**Bone marrow proteoglycan (PRG2) in Homo sapiens [P13727]**

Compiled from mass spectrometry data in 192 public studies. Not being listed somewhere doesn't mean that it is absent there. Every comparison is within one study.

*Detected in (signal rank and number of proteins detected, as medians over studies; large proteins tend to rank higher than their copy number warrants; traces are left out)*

- vertebra bone marrow — #5 of 5400 (1 study)
- pelvis bone marrow — #6 of 5500 (1 study)
- pelvis — #31 of 5400 (1 study)
- skull bone marrow — #30 of 4300 (1 study)
- vertebral bone marrow — #14 of 760 (1 study)
- leukocytes — #31 of 880 (1 study)
- skull — #73 of 4200 (2 studies, 40 to 110)
- peripheral blood AML blasts — #86 of 5500 (1 study)
- hematopoietic stem cells — #79 of 3500 (1 study)
- vertebra — #130 of 5700 (1 study)
- proximal colon — #69 of 1600 (1 study)
- CD34+ bone marrow cells — #120 of 4100 (1 study)
- amniotic fluid — #80 of 1700 (2 studies, 35 to 130)
- NB4 cells — #160 of 6000 (1 study)
- distal colon — #99 of 1600 (1 study)
- decidua — #110 of 1900 (1 study)
- blood neutrophils — #160 of 3500 (8 studies, middle half 46 to 1100)
- ascending colon — #140 of 2300 (1 study)
- vertebral bone — #66 of 360 (1 study)
- terminal ileum — #140 of 1500 (1 study)
- gastric tumor stroma — #140 of 1500 (1 study)
- rectal cancer — #280 of 4000 (1 study)
- MUTZ-3 cells — #300 of 4200 (1 study)
- sputum — #280 of 2600 (1 study)
- gastric tumor tissue immune cells — #230 of 1600 (1 study)
- amnion — #290 of 2100 (1 study)
- MOLM-13 cells — #580 of 5800 (3 studies, 53 to 1200)
- ileum — #470 of 3500 (1 study)
- appendix — #370 of 2000 (1 study)
- oral squamous cell carcinoma — #560 of 4600 (1 study)
- colorectal tumor — #540 of 4000 (5 studies, 200 to 1700)
- urine — #310 of 1100 (11 studies, middle half 240 to 360)
- microglia — #820 of 7200 (1 study)
- HL-60 cells — #750 of 5400 (5 studies, 10 to 2900)
- colon — #680 of 4300 (9 studies, middle half 230 to 990)
- duodenum — #410 of 1500 (1 study)
- peripheral blood leukemia cells — #800 of 5600 (3 studies, 360 to 2600)
- gut microbiome (microbial community with Homo sapiens) — #310 of 790 (1 study)
- skin dermal-epidermal junction — #340 of 920 (1 study)
- head and neck squamous cell carcinoma tumor — #1100 of 9200 (1 study)
- sonicate fluid — #630 of 2700 (1 study)
- urinary bladder — #680 of 3100 (2 studies)
- colorectal adenoma — #910 of 5200 (2 studies, 830 to 990)
- follicular fluid — #400 of 980 (1 study)
- blood plasma — #330 of 570 (13 studies, middle half 280 to 380)
- feces (microbial community with Homo sapiens) — #760 of 3000 (1 study)
- skin-derived mast cells — #880 of 4100 (1 study)
- intestine — #740 of 2600 (1 study)
- surgical drain fluid — #600 of 1700 (1 study)
- esophageal epithelium — #730 of 2500 (1 study)
- drain fluid — #620 of 1500 (1 study)
- TEX cells — #1300 of 6800 (1 study)
- colon mucosa — #1000 of 3700 (4 studies, 730 to 2300)
- lung — #1600 of 8800 (3 studies, 470 to 2600)
- esophagus — #1100 of 3800 (4 studies, 390 to 1900)
- gastric tumor tissue — #670 of 1500 (1 study)
- jejunal mucosa — #1400 of 6400 (1 study)
- blood — #1000 of 3400 (1 study)
- carotid atherosclerotic plaque — #1200 of 4400 (1 study)
- epithelium overlying fibroblastic foci — #930 of 2500 (1 study)
- UT-7 cells — #1500 of 5900 (1 study)
- meninges — #1100 of 3100 (1 study)
- red blood cells — #590 of 930 (1 study)
- bronchoalveolar lavage fluid — #1100 of 3200 (2 studies)
- liver — #1400 of 4800 (10 studies, middle half 1200 to 3000)
- kidney — #1100 of 2700 (2 studies, 780 to 1400)
- bone marrow plasma cells — #1400 of 4400 (2 studies, 720 to 2100)
- pancreatic tumor — #1900 of 8200 (2 studies, 1700 to 2100)
- liver metastasis — #1800 of 7000 (1 study)
- jejunal enterocytes — #1800 of 6200 (1 study)
- thoracic aorta — #1900 of 6800 (1 study)
- lung tumor — #1800 of 6600 (3 studies, 1400 to 2100)
- acute myeloid leukemia cells — #1500 of 4300 (1 study)
- chorionic villi — #940 of 1500 (1 study)
- Burkitt lymphoma tumor — #1700 of 4900 (1 study)
- fibroblastic foci — #1300 of 2700 (1 study)
- PLB-985 cells — #1900 of 5900 (1 study)
- colon goblet cells — #2100 of 6800 (1 study)
- AML blasts — #2000 of 5800 (2 studies, 1800 to 2300)
- iPSC-derived macrophages — #1700 of 3700 (1 study)
- skeletal muscle — #1700 of 3700 (2 studies, 1400 to 2000)
- EOL-1 cells — #2200 of 5900 (1 study)
- monocyte-derived dendritic cells — #1300 of 2100 (1 study)
- glomeruli — #1800 of 3800 (2 studies, 350 to 3300)
- thrombus — #1500 of 2300 (1 study)
- pancreatic stroma — #2300 of 5300 (1 study)
- CD4+ T cells — #1700 of 2700 (1 study)
- mobilized peripheral blood CD34+ cells — #3100 of 8300 (1 study)
- breast tumor — #2900 of 6700 (1 study)
- honeycomb cyst airway — #2200 of 3500 (1 study)
- melanoma — #2900 of 6100 (2 studies, 2300 to 3600)
- metastatic pancreatic ductal adenocarcinoma tumor — #3300 of 7000 (1 study)
- heart — #2600 of 4200 (1 study)
- nasal mucosa — #2600 of 4000 (1 study)
- T cells — #2800 of 4700 (2 studies, 2100 to 3600)
- pleura — #3200 of 5500 (1 study)
- peripheral blood mononuclear cells — #3500 of 5900 (3 studies, 1100 to 3800)
- leukemic stem/progenitor cells — #4100 of 7800 (1 study)
- hepatocytes — #3300 of 4800 (2 studies, 3000 to 3600)
- craniopharyngioma — #3500 of 5300 (1 study)
- adrenal gland — #4100 of 6300 (1 study)
- OCI-AML2 cells — #4100 of 6100 (1 study)

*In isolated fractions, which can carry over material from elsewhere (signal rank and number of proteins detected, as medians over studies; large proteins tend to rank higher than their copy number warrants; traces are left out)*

- amniotic fluid, depleted of abundant proteins (Homo sapiens with Human cytomegalovirus) — #29 of 960 (1 study)
- lung, insoluble fraction — #71 of 1400 (1 study)
- placenta, culture medium — #68 of 360 (1 study)
- urine, extracellular vesicles — #170 of 2200 (4 studies, 50 to 330)
- blood plasma, depleted of abundant proteins — #240 of 2200 (5 studies, 81 to 470)
- amniotic fluid, extracellular vesicles — #410 of 3400 (3 studies, 56 to 920)
- HL-60 cells, nucleus — #310 of 1900 (1 study)
- placenta, extracellular matrix — #290 of 1100 (1 study)
- bone marrow, extracellular vesicles — #270 of 950 (1 study)
- lung, extracellular vesicles — #430 of 1800 (1 study)
- blood plasma, extracellular vesicles — #450 of 1700 (2 studies, 160 to 740)

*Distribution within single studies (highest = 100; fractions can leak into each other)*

- NB4 cells 100, HL-60 cells 23, MOLM-13 cells 13, UT-7 cells 9, down to HEL92.1.7 cells 1
- pelvis 100, skull 31, vertebra 25

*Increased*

- ascending colon biopsies from pediatric patients; ulcerative colitis affected area vs control: 1.7-fold (n=30)
- blood plasma of women with a live birth after infertility; third trimester vs first trimester, unassisted conception: 11-fold (n=4)
- blood plasma from adult humans; pulmonary arterial hypertension vs healthy control: 1.7-fold (n=76)
- pan-cytokeratin-positive keratinocytes laser-microdissected from FFPE skin biopsies of people; toxic epidermal necrolysis vs healthy skin: quantified only in TEN (n=5)
- esophageal biopsies from people; active eosinophilic esophagitis vs controls without active disease: 200-fold (n=15)
- esophageal epithelial biopsies from adults; eosinophilic esophagitis vs healthy control: 2.7-fold (n=10)
- CD34-positive hematopoietic stem cells from mobilized peripheral blood of healthy donors, expanded in vitro; 14 days on 2D polystyrene vs day 0: 6.6-fold (n=4)
- CD34-positive hematopoietic stem cells from mobilized peripheral blood of healthy donors, expanded in vitro; 14 days on 3D PDMS scaffolds vs day 0: 6.9-fold (n=4)
- human HL-60 acute myeloid leukemia cells; venetoclax-azacitidine resistant subline vs parental: 5.7-fold (n=4)
- human HL-60 clone 15 cells; sodium butyrate (0.5 mM, 5 days) vs undifferentiated: 1.5-fold (n=4)
- human imBMEP-A immortalized bone marrow erythroid progenitor cells; day 7 vs day 0 of differentiation: 15-fold (n=8)
- lysosomes isolated by Lyso-IP from human K562 CRISPRi cells (total lysosomal extract); ATP6V1E1 knockdown vs non-targeting control: 2.3-fold (n=3)
- human NB4 promyelocytic leukemia cells differentiated with ATRA for 7 days; SKAP2 knockout vs wild type: 11-fold (n=3)
- sputum of people with cystic fibrosis; ELX/TEZ/IVA treatment vs baseline before treatment: 3.2-fold (n=23)
- urothelial bladder cancer tissue from patients; stage T2-T3 grade 3 vs stage Ta grade 1 tumours: 2.1-fold (n=6)
- tissue-engineered human veins; reconditioning with whole blood vs decellularized: 1.5-fold (n=15)

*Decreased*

- adrenal gland tissue from children; adrenocortical tumour vs normal adrenal tissue: 2.9-fold (n=32)
- blood plasma of infants; biliary atresia vs healthy controls: 2.1-fold (n=9)
- high-abundance-protein-depleted serum from adult humans; COVID-19 patients vs healthy controls: 1.6-fold (n=7)
- serum from mothers in a mother-infant cohort; 3 months postpartum vs third trimester of pregnancy: 140-fold (n=22)
- human HL-60 cells; ATRA (10 µM, 72 h) vs no ATRA, wild type: 4.2-fold (n=2)
- liver tissue of patients with metastatic colorectal cancer vs colon tissue of patients with metastatic colorectal cancer; liver metastasis vs normal adjacent colon mucosa: 5.9-fold (n=4)
- lung tissue of non-small cell lung cancer patients; lung tumor vs normal tumor-adjacent tissue: 2.3-fold (n=25)
- extracellular vesicles secreted by human MOLM-14 acute myeloid leukemia cells; 100 nM crenolanib vs DMSO control: 4.1-fold (n=3)
- extracellular vesicles secreted by human MOLM-14 acute myeloid leukemia cells; 10 nM crenolanib plus 50 nM HPI-1 vs DMSO control: 3.5-fold (n=3)
- postoperative abdominal drain fluid from patients after pancreatic surgery; postoperative leakage vs no leakage, day 3 after surgery: 4-fold (n=14)
- urine of adult people; CKD stage 5 vs healthy controls: 7.7-fold (n=6)
- urine of adult people; CKD stage 5 vs CKD stage 1: 3.1-fold (n=9)

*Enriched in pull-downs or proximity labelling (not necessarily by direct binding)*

- engineered vascular tissues (fibrin-based 3D hydrogels) from primary human aortic smooth muscle cells, deglycosylated; guanidine-extracted ECM-enriched fraction vs tissue lysis buffer soluble fraction: 5.6-fold (n=7)

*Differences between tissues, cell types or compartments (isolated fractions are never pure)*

- Homo sapiens blood plasma; extracellular vesicles vs neat plasma: 3.3-fold lower (n=2, technical repeats)
- Homo sapiens; tumor cell regions vs cancer-associated fibroblast regions: 7.1-fold lower (n=3)
- Homo sapiens; skull vs pelvis: 3.2-fold lower (n=15)
- Homo sapiens; whole adipose tissue vs stromal vascular fraction: quantified only in Stromal vascular fraction (n=7)